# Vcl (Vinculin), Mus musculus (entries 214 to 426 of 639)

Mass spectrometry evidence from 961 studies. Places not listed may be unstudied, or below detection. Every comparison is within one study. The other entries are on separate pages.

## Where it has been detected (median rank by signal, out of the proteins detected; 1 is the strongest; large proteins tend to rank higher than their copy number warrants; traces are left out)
- preCFU-E bone marrow progenitors: rank 530 of 4400 (1 study)
- primary hepatocytes: rank 560 of 4900 (2 studies, 340 to 780)
- colon absorptive progenitor cells: rank 320 of 1600 (1 study)
- lung adenocarcinoma cells: rank 600 of 5500 (1 study)
- liver: rank 540 of 4400 (98 studies, middle half 320 to 770)
- lens fiber cells: rank 390 of 2300 (1 study)
- neural stem cells: rank 490 of 3600 (4 studies, 130 to 1600)
- colon crypt stem cells: rank 330 of 1600 (1 study)
- dorsal root ganglion macrophages: rank 360 of 1900 (1 study)
- Hoxb8-derived macrophages: rank 620 of 5100 (2 studies, 610 to 630)
- neuroblastoma tumor: rank 800 of 8200 (2 studies, 760 to 850)
- preMegE bone marrow progenitors: rank 580 of 4200 (1 study)
- embryonic stem cells: rank 620 of 4900 (26 studies, middle half 490 to 890)
- gastrocnemius muscle: rank 460 of 2700 (7 studies, 220 to 660)
- tibialis anterior muscle: rank 390 of 1900 (4 studies, 280 to 500)
- renal proximal tubule cells: rank 400 of 2000 (1 study)
- intestinal crypt (Paneth cell-enriched): rank 280 of 1000 (1 study)
- ventral tegmental area: rank 520 of 3200 (1 study)
- mammary tumor cells: rank 480 of 2800 (2 studies, 110 to 840)
- cortical GFP-negative cells: rank 590 of 3900 (2 studies, 460 to 710)
- neural progenitor cells: rank 640 of 4600 (2 studies, 380 to 900)
- thymus: rank 830 of 7900 (2 studies, 770 to 890)
- pancreatic epithelial cells: rank 690 of 5400 (1 study)
- colon secretory progenitor cells: rank 320 of 1100 (1 study)
- small cell lung cancer cells: rank 710 of 5700 (1 study)
- Renca cells: rank 290 of 920 (1 study)
- intestinal epithelial cells: rank 820 of 7300 (1 study)
- lacrimal gland: rank 370 of 1500 (1 study)
- intestinal villus: rank 310 of 1000 (1 study)
- medial prefrontal cortex: rank 480 of 2400 (1 study)
- olfactory bulb: rank 590 of 3600 (3 studies, 510 to 1000)
- tear fluid: rank 360 of 1300 (2 studies, 220 to 500)
- CGR8 cells: rank 770 of 6000 (1 study)
- immortalized macrophages: rank 590 of 3400 (2 studies, 410 to 760)
- retinal progenitor cells: rank 690 of 4700 (1 study)
- Y1 cells: rank 580 of 3400 (1 study)
- lens: rank 560 of 3100 (2 studies, 530 to 590)
- midbrain: rank 720 of 5100 (1 study)
- sperm: rank 660 of 4200 (3 studies, 640 to 1200)
- lymph node T cells: rank 880 of 7000 (1 study)
- brain: rank 750 of 4700 (44 studies, middle half 340 to 1400)
- RIL-175 cells: rank 480 of 1900 (1 study)
- Pfa1 embryonic fibroblasts: rank 480 of 1900 (1 study)
- spleen B cells: rank 850 of 5900 (2 studies, 760 to 930)
- striatum: rank 790 of 5100 (9 studies, middle half 480 to 890)
- cornea: rank 350 of 1000 (2 studies, 290 to 410)
- fetal liver HSPCs: rank 680 of 3800 (1 study)
- Neuro-2a cells: rank 820 of 5200 (4 studies, 550 to 1200)
- hepatoma cells: rank 1100 of 8600 (1 study)
- peritoneal macrophages: rank 950 of 6800 (1 study)
- cancer-associated fibroblasts: rank 860 of 5500 (1 study)
- cerebral cortex: rank 790 of 4500 (15 studies, middle half 480 to 1100)
- blood plasma: rank 320 of 760 (13 studies, middle half 230 to 360)
- skeletal muscle fibers: rank 450 of 1500 (3 studies, 290 to 670)
- hematopoietic progenitor cells: rank 960 of 6600 (1 study)
- hippocampus: rank 790 of 4200 (43 studies, middle half 590 to 1200)
- neural retina: rank 980 of 6200 (2 studies, 540 to 1400)
- cultured microglia: rank 1000 of 7000 (1 study)
- late 2-cell embryo: rank 910 of 5200 (2 studies, 860 to 960)
- blood serum: rank 370 of 840 (3 studies, 57 to 370)
- spinal cord: rank 730 of 3300 (5 studies, 630 to 1200)
- late 1-cell embryo: rank 930 of 5200 (2 studies, 890 to 970)
- bone marrow-derived macrophages: rank 780 of 3600 (13 studies, middle half 560 to 1000)
- gonadal white adipose tissue: rank 420 of 1000 (1 study)
- RAW264.7 cells: rank 810 of 3800 (6 studies, 230 to 2000)
- macrophages: rank 970 of 5500 (2 studies, 530 to 1400)
- nucleus pulposus: rank 860 of 4300 (1 study)
- MII oocytes: rank 960 of 5200 (3 studies, 940 to 1200)
- EpH4 cells: rank 570 of 1800 (1 study)
- spinal cord macrophages: rank 1200 of 8400 (1 study)
- germinal vesicle oocytes: rank 840 of 3800 (2 studies, 690 to 980)
- pancreatic islets: rank 1000 of 5700 (6 studies, 180 to 1300)
- small intestine epithelium: rank 900 of 4200 (2 studies, 880 to 930)
- full-grown oocytes: rank 790 of 3200 (2 studies, 690 to 880)
- ventral mesencephalon: rank 540 of 1500 (1 study)
- Th17 cells: rank 1100 of 6000 (1 study)
- bone marrow-derived dendritic cells: rank 760 of 2900 (2 studies, 680 to 840)
- pluripotent stem cells: rank 1200 of 7000 (1 study)
- urine: rank 520 of 1300 (2 studies, 290 to 760)
- blastocyst: rank 970 of 4300 (4 studies, 540 to 1200)
- BMA3.1A7 cells: rank 1100 of 5500 (1 study)
- bone marrow-derived dendritic cells (Mus musculus with Murine coronavirus): rank 760 of 2600 (1 study)
- cornea (Mus musculus with Homo sapiens): rank 440 of 830 (1 study)
- BV-2 cells: rank 1200 of 6000 (5 studies, 780 to 2000)
- cortical neurons (Mus musculus with West Nile virus): rank 1100 of 4800 (1 study)
- induced regulatory T cells: rank 970 of 3800 (1 study)
- colon tuft cells: rank 460 of 830 (1 study)
- retina: rank 1100 of 4500 (12 studies, middle half 590 to 1400)
- brainstem: rank 1100 of 5000 (2 studies, 1100 to 1200)
- hippocampal neurons: rank 1400 of 7300 (2 studies, 740 to 2100)
- CD4+ T cells: rank 1300 of 6300 (8 studies, middle half 890 to 1900)
- splenic red pulp macrophages: rank 1300 of 6400 (1 study)
- corpus callosum: rank 1200 of 5100 (2 studies, 900 to 1500)
- hypothalamus: rank 1100 of 3900 (9 studies, middle half 820 to 1200)
- RAW264.7 cells (Mus musculus with Streptococcus suis): rank 910 of 2800 (1 study)
- cecal contents (microbial community with Mus musculus): rank 730 of 1800 (1 study)
- oocytes: rank 910 of 2800 (6 studies, 590 to 1300)
- cortex: rank 1100 of 4200 (3 studies, 790 to 1400)
- microglia: rank 1300 of 5600 (10 studies, middle half 860 to 1700)
- mammary xenograft tumor (Homo sapiens with Mus musculus): rank 1600 of 8100 (1 study)
- Paneth cells: rank 1200 of 4600 (1 study)
- primary neurons: rank 1300 of 5000 (2 studies, 210 to 2300)
- cerebellum: rank 1100 of 3600 (11 studies, middle half 850 to 1200)
- round spermatids: rank 1400 of 6100 (2 studies, 910 to 1900)
- Paneth cells (Mus musculus with Salmonella enterica): rank 1200 of 4600 (1 study)
- 4-cell embryo: rank 770 of 1700 (4 studies, 560 to 860)
- nucleus accumbens: rank 760 of 1700 (4 studies, 640 to 910)
- Th2 cells: rank 1600 of 7200 (2 studies, 1500 to 1600)
- morula: rank 930 of 2400 (4 studies, 670 to 1000)
- 8-cell embryo: rank 830 of 1900 (4 studies, 550 to 870)
- cerebrospinal fluid: rank 860 of 1900 (3 studies, 640 to 1000)
- immortalized bone marrow-derived macrophages: rank 1300 of 4400 (5 studies, 890 to 2700)
- embryonic cerebral cortex: rank 1500 of 6200 (2 studies, 1000 to 2000)
- activated splenocytes: rank 1400 of 5000 (1 study)
- medial forebrain bundle: rank 750 of 1500 (1 study)
- 2-cell embryo: rank 870 of 1800 (2 studies, 830 to 910)
- 1-cell embryo: rank 910 of 2000 (2 studies, 890 to 930)
- caudate putamen: rank 800 of 1500 (1 study)
- Purkinje cells: rank 1100 of 2600 (1 study)
- liver-recruited macrophages: rank 1400 of 4600 (1 study)
- suprachiasmatic nucleus: rank 840 of 1500 (1 study)
- activated B cells: rank 1900 of 7800 (2 studies, 1800 to 2000)
- bone marrow pro/pre-B cells: rank 1400 of 4200 (1 study)
- metaphase II oocytes: rank 890 of 1600 (1 study)
- cultured hippocampal neurons: rank 1500 of 4400 (1 study)
- J774A.1 cells: rank 1700 of 5900 (1 study)
- oocytes and preimplantation embryos: rank 1200 of 2600 (1 study)
- bone marrow-derived macrophages (Mus musculus with Mycobacterium avium): rank 1100 of 2100 (1 study)
- marginal zone B cells: rank 1700 of 4900 (1 study)
- splenic marginal zone B cells: rank 1700 of 4900 (1 study)
- mixed forebrain culture: rank 1400 of 3300 (1 study)
- alveolar macrophages: rank 1500 of 4000 (1 study)
- T cells: rank 1900 of 6100 (3 studies, 1000 to 3800)
- naive CD4+ T cells: rank 1600 of 3800 (3 studies, 960 to 3100)
- hematopoietic stem cells: rank 990 of 1500 (3 studies, 670 to 1000)
- motor cortex: rank 1200 of 2100 (1 study)
- natural killer cells: rank 1800 of 4600 (2 studies, 740 to 2900)
- IMG microglial cells: rank 2400 of 7700 (2 studies, 2200 to 2500)
- cortical neurons: rank 2000 of 5500 (7 studies, 160 to 2900)
- hippocampal CA pyramidal cell layer: rank 1700 of 3800 (1 study)
- pre-B cells: rank 1500 of 3000 (2 studies, 1400 to 1700)
- dentate gyrus: rank 1800 of 3800 (2 studies, 660 to 2900)
- MIN6 cells: rank 2200 of 5600 (2 studies, 1200 to 3200)
- Hepa 1-6 cells: rank 2300 of 6100 (2 studies, 1700 to 2900)
- γδT17 cells: rank 2500 of 6100 (1 study)
- dentate gyrus granule cell layer: rank 2000 of 3700 (1 study)
- CD8+ T cells: rank 2700 of 6800 (10 studies, middle half 2200 to 3300)
- T-cell blasts: rank 2200 of 4100 (1 study)
- inhibitory forebrain neurons: rank 2100 of 3800 (1 study)
- activated CD4+ T cells: rank 3000 of 4800 (1 study)
- forebrain excitatory neurons: rank 3000 of 4700 (1 study)
- cytotoxic T cells: rank 3700 of 6700 (4 studies, 2300 to 4000)
- hippocampal graft (Homo sapiens with Mus musculus): rank 4000 of 7600 (1 study)

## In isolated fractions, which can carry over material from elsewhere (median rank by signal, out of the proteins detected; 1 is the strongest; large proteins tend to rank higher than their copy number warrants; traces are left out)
- embryonic fibroblasts, cytoplasm: rank 8 of 2000 (1 study)
- Renca cells, extracellular vesicles: rank 6 of 840 (1 study)
- SCLC cells, extracellular vesicles: rank 12 of 2300 (1 study)
- primary myoblasts, cytoplasm: rank 30 of 3800 (1 study)
- lung, nuclear extract: rank 45 of 7400 (1 study)
- lung, soluble fraction: rank 23 of 1900 (1 study)
- heart left ventricle, soluble fraction: rank 36 of 3800 (1 study)
- lung, insoluble fraction: rank 27 of 2000 (1 study)
- astrocytes, culture medium: rank 36 of 3400 (1 study)
- 9091 pancreatic cancer cells, culture medium: rank 36 of 2700 (1 study)
- embryonic fibroblasts, membranes: rank 42 of 3700 (1 study)
- dermal microvascular endothelial cells, extracellular vesicles: rank 45 of 3300 (1 study)
- gastrocnemius muscle, soluble fraction: rank 61 of 4300 (1 study)
- C2C12 myotubes, culture medium: rank 33 of 1200 (1 study)
- brain microvessels, microvascular fragments: rank 93 of 9100 (1 study)
- heart, decellularized extracellular matrix: rank 50 of 2600 (1 study)
- C2C12 cells, cytoplasm: rank 92 of 6900 (1 study)
- urinary bladder, integral membranes: rank 48 of 1800 (1 study)
- bone marrow c-Kit+ cells, culture medium: rank 37 of 1000 (1 study)
- skeletal muscle, cytosol: rank 46 of 1500 (1 study)
- lung, extracellular vesicles: rank 64 of 2600 (1 study)
- brain endothelial cells, culture medium: rank 59 of 2000 (1 study)
- gonadal white adipocytes, culture medium: rank 110 of 6900 (1 study)
- epiblast stem cells, chromatin: rank 93 of 4000 (1 study)
- mouse embryonic fibroblasts, extracellular vesicles: rank 30 of 380 (1 study)
- small intestine, extracellular vesicles: rank 49 of 900 (1 study)
- fibroblasts, culture medium: rank 76 of 1900 (2 studies, 50 to 100)
- pancreatic cancer cells, culture medium: rank 97 of 2800 (1 study)
- bone marrow neutrophils, neutrophil extracellular traps: rank 130 of 4600 (1 study)
- lung, integral membranes: rank 93 of 2200 (1 study)
- liver, post-nuclear supernatant: rank 130 of 3800 (1 study)
- 4T1 cells, extracellular vesicles: rank 72 of 1100 (1 study)
- bone marrow neutrophils, neutrophil extracellular traps (Mus musculus with SFTS virus): rank 140 of 4200 (1 study)
- spinal cord, insoluble fraction: rank 140 of 3800 (1 study)
- prostate dorsolateral lobe, extracellular matrix: rank 83 of 1200 (1 study)
- pancreatic stellate cells, culture medium: rank 39 of 260 (1 study)
- iKras PDAC cells, OOPS organic phase: rank 130 of 2600 (1 study)
- MC3T3-E1 cells, matrix vesicles: rank 100 of 1600 (1 study)
- 4T1 cells, microvesicles: rank 55 of 460 (1 study)
- C2C12 cells, extracellular vesicles: rank 61 of 540 (1 study)
- GT1-7 cells, mitochondria: rank 160 of 3400 (1 study)
- 8661 pancreatic cancer cells, culture medium: rank 140 of 2600 (1 study)
- hepatic stellate cells, cytosol: rank 160 of 3100 (1 study)
- small intestinal epithelial cells, cytosol: rank 200 of 4900 (1 study)
- iKras PDAC cells, RNA-bound proteins (OOPS interface): rank 140 of 2200 (1 study)
- mast cell intracellular traps, secretome: rank 65 of 440 (1 study)
- triceps brachii muscle, soluble fraction: rank 84 of 720 (1 study)
- brown adipose tissue, mitochondria: rank 160 of 2700 (2 studies, 94 to 240)
- TKE2 cells, extracellular vesicles: rank 120 of 1200 (1 study)
- MC3T3-E1 osteoblasts, extracellular vesicles: rank 88 of 650 (1 study)
- T cells, extracellular vesicles: rank 86 of 620 (1 study)
- embryonic fibroblasts, culture medium: rank 160 of 2300 (2 studies, 110 to 220)
- 3T3-J2 fibroblasts, culture medium: rank 120 of 1100 (1 study)
- neocortex, 80S ribosomes: rank 170 of 2200 (1 study)
- cerebral cortex, synaptoneurosomes: rank 340 of 8600 (1 study)
- blood serum, depleted of abundant proteins: rank 150 of 1700 (2 studies, 130 to 180)
- early differentiated embryonic stem cells, chromatin: rank 250 of 4200 (1 study)
- pancreatic ductal adenocarcinoma cells, integrin adhesion complexes: rank 78 of 420 (1 study)
- blood plasma, extracellular vesicles: rank 100 of 670 (1 study)
- cortical cultures, culture medium (Mus musculus with Human alphaherpesvirus 1): rank 200 of 2600 (1 study)